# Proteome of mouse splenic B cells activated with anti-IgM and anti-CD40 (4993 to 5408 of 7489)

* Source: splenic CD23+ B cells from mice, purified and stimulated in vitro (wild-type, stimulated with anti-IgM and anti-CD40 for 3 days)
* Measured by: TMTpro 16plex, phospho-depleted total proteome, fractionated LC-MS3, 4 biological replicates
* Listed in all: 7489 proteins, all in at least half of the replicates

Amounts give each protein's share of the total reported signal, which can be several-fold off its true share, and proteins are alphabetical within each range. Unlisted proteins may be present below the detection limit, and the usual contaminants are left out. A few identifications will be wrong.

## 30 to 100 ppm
* 2610301B20Rik
* 2900026A02Rik
* 3110040N11Rik
* 4930523C07Rik
* 5730455P16Rik
* A2MY50, Anti-acid phosphatase variable light chain 11
* Abhd16a
* Abitram
* Abracl
* Acad8
* Adam17
* Adissp
* Agpat3
* Akap5
* Akt1s1
* Alas1
* Alkbh1
* Alpl
* Amdhd2
* Anapc10
* Ankrd10
* Ap1s1
* Arfip2
* Arhgap11a
* Arhgef18
* Arl2
* Arrb1
* Asah1
* Asb6
* Asf1a
* Asph
* Atf7
* Atg101
* Atp13a3
* Atp5j2
* Atp6v0c
* Atp7a
* B3GNT2
* B4galt1
* Bcat1
* Bcdin3d
* Bckdhb
* Bcl3
* Bloc1s2
* Bltp1
* Bola1
* Brk1
* Bud13
* C1d
* Capn15
* Casp9
* Cbfa2t3
* Cbr4
* Cbx4
* Ccnl1
* Ccnl2
* Ccr6
* Cdca3
* Cdca8
* Cdipt
* Cdk5rap1
* Cep131
* Cers2
* Chmp1b1
* Ciao2b
* Clip2
* Clptm1l
* Cltb
* Cntrob
* Coa3
* Commd1
* Cops8
* Coq5
* Coq9
* Cox6c
* Cpm
* Cradd
* Crcp
* Crip1
* Crlf2
* Csnk1g3
* Ctbs
* Ctso
* Cwc25
* Cyba
* Cybc1
* Cyp4f3
* Cyria
* D17H6S56E-5
* Dctn5
* Dcun1d5
* Dcxr
* Ddah2
* Ddt
* Ddx59
* Decr2
* Dhdh
* Dhrs13
* Dhx40
* Dnajb12
* Dnajb4
* Dnm3
* Dop1a
* Dpy19l1
* Dtl
* Eef2kmt
* Ehd2
* Eif1a
* Elk3
* Elk4
* Ell2
* Epb41l5
* Erlin1
* Exog
* Eya3
* Ezh1
* Faah
* Faap100
* Fah
* Faim
* Fam207a
* Fastkd5
* Fbh1
* Fcrl1
* Fcrl5
* Fhit
* Fkbp1a
* Fn3krp
* Ftl1
* Fxyd5
* Fyttd1
* Gabarap
* Galnt12
* Gcdh
* Gipc1
* Glrx
* Glrx5
* Gm45927
* Golm2
* Golph3l
* Gpalpp1
* Gpbp1
* Gpr89
* Gpt2
* Grap2
* Grpel2
* Gtpbp6
* H3-3a
* Haus8
* Hax1
* Hjurp
* Hsh2d
* Hspa1a
* Igh-VJ558
* Impa2
* Iqgap3
* Irf2bpl
* Itpkc
* Kcmf1
* Kctd18
* Kdelr2
* Kdm8
* Kiaa2013
* Klf13
* Kmt2c
* Lad1
* Ldlrap1
* Lemd2
* Lgals8
* Lgals9
* Lgmn
* Limd2
* Lin54
* Lin7c
* Lipt1
* Lpp
* Lrrc20
* Lsm1
* Lyrm4
* Mad2l1bp
* Mars2
* Med10
* Med27
* Mef2d
* Mettl17
* Mfn1
* Mgrn1
* Mif4gd
* Minpp1
* Mis18a
* Mix23
* Mnd1
* Mob2
* Mrgbp
* Mrpl18
* Mrpl30
* Mrpl32
* Mrps14
* Mrps18b
* Mrps23
* Mrps24
* Mrps6
* Msmo1
* Mterf4
* Mthfsd
* Mtmr2
* Mtrfr
* Mttp
* Mybl2
* Mzb1
* Nadsyn1
* Nars2
* Nbr1
* Ncbp2
* Ndrg1
* Ndufab1
* Ndufaf3
* Ndufs7
* Nek8
* Nfya
* Nfyb
* Nkapd1
* Nme1
* Nop10
* Npc1
* Npm3
* Nrbf2
* Nrgn
* Nrros
* Ntaq1
* Nubpl
* Nudcd2
* Nup35
* Nupl2
* Oasl1
* Ogg1
* Opa3
* Osgepl1
* Oxr1
* Paat
* Patz1
* Pcbd2
* Pcgf5
* Pcmtd1
* Pcyox1l
* Pdk2
* Pdrg1
* Pdxp
* Peak1
* Pfkm
* Pgm2l1
* Phactr4
* Phf20
* Phlpp2
* Pias2
* PIK3R2
* Pithd1
* Pitpnm1
* Pla2g15
* Plagl2
* Plcb3
* Plekhm1
* Pnpo
* Pole4
* Polr1g
* Pon3
* Ppm1k
* Ppp1cc
* Ppp1r12c
* Ppp1r14b
* Ppp1r16b
* Ppp2r3c
* Ppp3cc
* Ppt1
* Pradc1
* Prag1
* Prkd3
* Prr12
* Prr3
* Psmg3
* Psmg4
* Ptpn9
* Ptpre
* Pusl1
* Q3V455, Nicotinamide-nucleotide adenylyltransferase
* Q8BGC1, UPF0489 protein C5orf22 homolog
* Q920E6, Pterin-mimicking anti-idiotope kappa chain variable region
* Q9D2X8, Uncharacterized protein C8orf76 homolog
* Q9D937, Uncharacterized protein C11orf98 homolog
* Rac2
* Rad51
* Raet1b
* Ralbp1
* Rbfa
* Rbks
* Rbm43
* Rcbtb1
* Rcc1l
* Rcn3
* Resf1
* Rest
* Rfk
* Rlim
* Rmi1
* Rnase6
* Rnf113a1
* Rnf2
* Rpl26
* Rpl27
* Rraga
* Rreb1
* Rspry1
* Runx1
* Sap30l
* Sar1b
* Scarb1
* Scrn3
* Sdcbp
* Sec11c
* Selenos
* Sesn2
* Sesn3
* Sfmbt1
* Sh3bgrl3
* Sike1
* Sit1
* Slc12a4
* Slc12a9
* Slc16a3
* Slc27a4
* Slc2a3
* Slc2a6
* Slc33a1
* Slc35c1
* Slc35e1
* Slirp
* Smap1
* Smn1
* Snrnp48
* Snx20
* Sord
* Sp4
* Spata13
* Sphk2
* Srp19
* Ssu72
* Stk3
* Stk38l
* Stx8
* Synj2bp
* Sypl
* Syvn1
* Tab2
* Tada3
* Taf12
* Taf9b
* Taok1
* Tatdn2
* Tcf12
* Tgfbrap1
* Tgtp2
* Them4
* Thtpa
* Thyn1
* Tigar
* Timm21
* Tmem165
* Tprkb
* Traf5
* Traf7
* Trappc6a
* Triobp
* Trmt44
* Tspan31
* Tspyl1
* Tsr2
* Tst
* Tubgcp6
* Twf1
* Ubac2
* Ubap1
* Ube2d1
* Ube2g2
* Ube2v2
* Uck2
* Ucp2
* Unkl
* Uqcrh
* Uqcrq
* Usf2
* Usp28
* Usp45
* Uxs1
* Vapb
* Vezf1
* Vti1a
* Vti1b
* Wbp2
* Wdr76
* Wee1
* Ypel5
* Zbed3
* Zcchc4
* Zfand6
* Zfat
* Zfp26
* Zfp326
* Zfp384
* Zfyve19
* Zfyve27
* Znf22
* Znf609
* Znf654
* Zrsr2
* Zscan21
* Zxdb